# alph, Alphabet, isoform A, Drosophila melanogaster

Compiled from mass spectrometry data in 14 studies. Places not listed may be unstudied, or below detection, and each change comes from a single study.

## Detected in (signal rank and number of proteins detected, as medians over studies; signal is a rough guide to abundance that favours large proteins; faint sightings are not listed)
- embryo; #460 of 1600 (1 study)
- S2R+ cells; #790 of 4200 (1 study)
- S2 cells (Drosophila melanogaster with Cricket paralysis virus); #620 of 1400 (1 study)
- testis; #1300 of 5700 (1 study)
- S2 cells; #670 of 1400 (1 study)
- head; #1600 of 5300 (3 studies, 980 to 2000)
- whole body; #1600 of 4900 (2 studies, 1500 to 1700)
- prepupa; #2300 of 6900 (1 study)
- midgut; #1300 of 2400 (1 study)
- larva; #2800 of 5100 (2 studies, 2600 to 2900)

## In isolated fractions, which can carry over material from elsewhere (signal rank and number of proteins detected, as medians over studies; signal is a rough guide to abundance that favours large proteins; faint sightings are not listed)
- L2-4 cells, cytoplasm; #530 of 3300 (1 study)
- L2-4 cells, membranes; #1000 of 3900 (1 study)

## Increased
- dissected guts of adult female Drosophila melanogaster; P. entomophila infection (16 h) vs uninfected: 1.7-fold (n=5)

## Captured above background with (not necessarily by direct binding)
- NeutrAvidin pull-downs of biotinylated proteins from fat body of Drosophila melanogaster larvae 6 h after wing imaginal disc ablation; cytosolic V5-TurboID vs lacZ without TurboID: quantified only in cytosolic V5-TurboID (n=3)